**Proteome of human endometrial carcinoma from formalin-fixed paraffin-embedded tumour sections (1 to 214 of 6229)**

Tumour sections from patients with endometrial carcinoma were taken from formalin-fixed, paraffin-embedded archival blocks and digested with a bead-based single-pot method, then profiled by isobaric-tag mass spectrometry. The cohort served as the Müllerian comparison group in a search for markers of mesonephric carcinomas, thought to arise from remnants of the embryonic Wolffian duct, and of mesonephric-like carcinomas, which look the same under the microscope but arise in the uterus and ovary without convincing mesonephric remnants.

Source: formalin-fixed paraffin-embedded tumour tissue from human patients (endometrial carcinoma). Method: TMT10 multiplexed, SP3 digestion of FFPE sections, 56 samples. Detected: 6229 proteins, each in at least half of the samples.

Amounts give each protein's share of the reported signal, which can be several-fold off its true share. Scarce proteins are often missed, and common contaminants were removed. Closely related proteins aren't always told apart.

AHNAK [Q09666]: 11000 ppm; FLNA [P21333]: 10000 ppm; MYH11 [P35749]: 6800 ppm; PLEC [Q15149]: 6300 ppm; ACTB [P60709]: 6300 ppm; ALB [P02768]: 6300 ppm; MYH9 [P35579]: 5500 ppm; VCL [P18206]: 5100 ppm; TLN1 [Q9Y490]: 4900 ppm; COL1A1 [P02452]: 4800 ppm; VIM [P08670]: 4600 ppm; COL6A3 [P12111]: 4300 ppm; GAPDH [P04406]: 3800 ppm; FBN1 [P35555]: 3700 ppm; RRBP1 [Q9P2E9]: 3700 ppm; KRT8 [P05787]: 3700 ppm; TUBB4B [P68371]: 3400 ppm; RPS27A [P62979]: 3300 ppm; ENO1 [P06733]: 3200 ppm; EEF1A1 [P68104]: 3100 ppm, detected in 48 of 56.
NCL [P19338]: 3100 ppm; LMNA [P02545]: 3100 ppm; HSPA5 [P11021]: 3000 ppm; ACTA2 [P62736]: 3000 ppm; PKM [P14618]: 2900 ppm; DYNC1H1 [Q14204]: 2900 ppm; HSPA8 [P11142]: 2800 ppm; ACTN4 [O43707]: 2800 ppm; HSPG2 [P98160]: 2700 ppm; COL1A2 [P08123]: 2600 ppm; PGK1 [P00558]: 2500 ppm; DSP [P15924]: 2500 ppm; FLNC [Q14315]: 2300 ppm; HSP90AB1 [P08238]: 2300 ppm; FLNB [O75369]: 2300 ppm; ATP5F1A [P25705]: 2200 ppm; NUMA1 [Q14980]: 2200 ppm; H2BC12 [O60814]: 2200 ppm, detected in 32 of 56; MAP4 [P27816]: 2200 ppm; C3 [P01024]: 2200 ppm.
H1-4 [P10412]: 2200 ppm; P4HB [P07237]: 2100 ppm; CNN1 [P51911]: 2100 ppm; ANXA2 [P07355]: 2000 ppm; KRT19 [P08727]: 2000 ppm; DES [P17661]: 2000 ppm; HSP90B1 [P14625]: 2000 ppm; COL12A1 [Q99715]: 2000 ppm; HNRNPU [Q00839]: 2000 ppm; SPTAN1 [Q13813]: 1900 ppm; EEF2 [P13639]: 1900 ppm; IQGAP1 [P46940]: 1900 ppm; H4C1 [P62805]: 1900 ppm; H3C1 [P68431]: 1900 ppm; PDIA4 [P13667]: 1900 ppm; HSPA9 [P38646]: 1800 ppm; PDIA3 [P30101]: 1800 ppm; MSN [P26038]: 1700 ppm; CALD1 [Q05682]: 1700 ppm; TPM2 [P07951]: 1700 ppm.
HSPD1 [P10809]: 1700 ppm; PRKDC [P78527]: 1700 ppm; KRT18 [P05783]: 1600 ppm; YWHAZ [P63104]: 1600 ppm; HNRNPK [P61978]: 1600 ppm; TKT [P29401]: 1600 ppm; SPTBN1 [Q01082]: 1600 ppm; ALDOA [P04075]: 1600 ppm; HSP90AA1 [P07900]: 1500 ppm; GSN [P06396]: 1500 ppm; HNRNPM [P52272]: 1500 ppm; TAGLN [Q01995]: 1500 ppm; IGHG3 [P01860]: 1500 ppm; TNC [P24821]: 1500 ppm; TF [P02787]: 1500 ppm; PPIA [P62937]: 1400 ppm; NPM1 [P06748]: 1400 ppm; FN1 [P02751]: 1400 ppm; VCP [P55072]: 1400 ppm; HNRNPA2B1 [P22626]: 1400 ppm.
CKAP4 [Q07065]: 1400 ppm; RPL4 [P36578]: 1400 ppm; HSPB1 [P04792]: 1400 ppm; KHSRP [Q92945]: 1400 ppm; MDH2 [P40926]: 1400 ppm; HSPA1B [P0DMV9]: 1300 ppm; MYH10 [P35580]: 1300 ppm; LAMC1 [P11047]: 1300 ppm; ATP1A1 [P05023]: 1300 ppm; CLTC [Q00610]: 1300 ppm; EPRS1 [P07814]: 1300 ppm; CCT8 [P50990]: 1300 ppm; LMNB1 [P20700]: 1300 ppm; HNRNPC [P07910]: 1300 ppm; TNXB [P22105]: 1300 ppm; TPR [P12270]: 1300 ppm; RANBP2 [P49792]: 1200 ppm; MYLK [Q15746]: 1200 ppm; TGM2 [P21980]: 1200 ppm; TCOF1 [Q13428]: 1200 ppm.
PRDX1 [Q06830]: 1200 ppm; UBA1 [P22314]: 1200 ppm; FASN [P49327]: 1200 ppm; TPI1 [P60174]: 1200 ppm; TPM1 [P09493]: 1200 ppm; H1-3 [P16402]: 1200 ppm; NONO [Q15233]: 1200 ppm; HDLBP [Q00341]: 1200 ppm; COL14A1 [Q05707]: 1100 ppm; KTN1 [Q86UP2]: 1100 ppm; COL6A1 [P12109]: 1100 ppm; XRCC6 [P12956]: 1100 ppm; FGA [P02671]: 1100 ppm; HBB [P68871]: 1100 ppm; RBMX [P38159]: 1100 ppm; LMNB2 [Q03252]: 1100 ppm; CTNNA1 [P35221]: 1100 ppm; MACF1 [Q9UPN3]: 1100 ppm; LUM [P51884]: 1100 ppm; SYNPO2 [Q9UMS6]: 1100 ppm.
SFPQ [P23246]: 1000 ppm; ATP5F1B [P06576]: 1000 ppm; TNS1 [Q9HBL0]: 1000 ppm; IMMT [Q16891]: 1000 ppm; RPS3A [P61247]: 1000 ppm; TRIM28 [Q13263]: 1000 ppm; TALDO1 [P37837]: 1000 ppm; XRCC5 [P13010]: 1000 ppm; ANXA1 [P04083]: 1000 ppm; RPS2 [P15880]: 1000 ppm; KRT7 [P08729]: 1000 ppm; ILF3 [Q12906]: 1000 ppm; ACTN1 [P12814]: 990 ppm; STIP1 [P31948]: 990 ppm; TUBA1C [Q9BQE3]: 990 ppm; H2AX [P16104]: 980 ppm; PPL [O60437]: 980 ppm; HSPA4 [P34932]: 980 ppm; MYOF [Q9NZM1]: 980 ppm; HNRNPUL2 [Q1KMD3]: 980 ppm.
MVP [Q14764]: 970 ppm; WDR1 [O75083]: 960 ppm; PDIA6 [Q15084]: 950 ppm; RPN1 [P04843]: 950 ppm; PCBP1 [Q15365]: 940 ppm; LAMB1 [P07942]: 940 ppm; GPI [P06744]: 930 ppm; IDH1 [O75874]: 930 ppm; PDCD6IP [Q8WUM4]: 920 ppm; CFL1 [P23528]: 920 ppm; PIGR [P01833]: 920 ppm; ZYX [Q15942]: 910 ppm; UTRN [P46939]: 910 ppm; SND1 [Q7KZF4]: 910 ppm; LASP1 [Q14847]: 900 ppm; SERPINA1 [P01009]: 900 ppm; HDGF [P51858]: 880 ppm; RPS3 [P23396]: 880 ppm; PARP1 [P09874]: 880 ppm; ITGB1 [P05556]: 880 ppm.
DCN [P07585]: 870 ppm; EPB41L2 [O43491]: 870 ppm; MUC5B [Q9HC84]: 870 ppm; RPL7A [P62424]: 870 ppm; GCN1 [Q92616]: 870 ppm; DDX17 [Q92841]: 860 ppm; GANAB [Q14697]: 860 ppm; YWHAG [P61981]: 860 ppm; MTHFD1 [P11586]: 850 ppm; RPL13A [P40429]: 840 ppm; EZR [P15311]: 840 ppm; DPYSL3 [Q14195]: 840 ppm; CAND1 [Q86VP6]: 830 ppm; AKAP12 [Q02952]: 830 ppm; ANXA6 [P08133]: 830 ppm; PRDX2 [P32119]: 830 ppm; HNRNPL [P14866]: 820 ppm; COL6A2 [P12110]: 820 ppm; MYH14 [Q7Z406]: 820 ppm; HUWE1 [Q7Z6Z7]: 820 ppm.
DPYSL2 [Q16555]: 820 ppm; SF3B1 [O75533]: 810 ppm; JUP [P14923]: 810 ppm; COL3A1 [P02461]: 810 ppm; NOLC1 [Q14978]: 810 ppm; PGAM1 [P18669]: 810 ppm; DHX9 [Q08211]: 810 ppm; LRP1 [Q07954]: 810 ppm; MYL6 [P60660]: 800 ppm; PALLD [Q8WX93]: 800 ppm; LTF [P02788]: 800 ppm; STMN1 [P16949]: 790 ppm; HP [P00738]: 790 ppm; TLN2 [Q9Y4G6]: 790 ppm; H1-5 [P16401]: 790 ppm; LRPPRC [P42704]: 790 ppm; ATP2A2 [P16615]: 780 ppm; LAMA5 [O15230]: 780 ppm; LDHA [P00338]: 780 ppm; LDHB [P07195]: 780 ppm.
CCT7 [Q99832]: 780 ppm; PARK7 [Q99497]: 780 ppm; ACIN1 [Q9UKV3]: 780 ppm; SERBP1 [Q8NC51]: 780 ppm; IDH2 [P48735]: 770 ppm; GLUD1 [P00367]: 770 ppm; HADHA [P40939]: 770 ppm; PPP2R1A [P30153]: 770 ppm; AARS1 [P49588]: 760 ppm; EIF4G1 [Q04637]: 760 ppm; CCT2 [P78371]: 760 ppm; BCAP31 [P51572]: 760 ppm; PABPC1 [P11940]: 750 ppm; LPP [Q93052]: 750 ppm.

Values are each protein's share of total intensity, not absolute amounts. Smooth muscle proteins such as MYH11, ACTA2, calponin-1 and desmin rank high, with MYH11 above the epithelial keratins KRT8 and KRT19, as do interstitial collagens and fibrillin-1. This suggests the sections include substantial myometrium and stroma as well as tumour epithelium. Albumin and complement C3 point to blood and plasma retained in the tissue.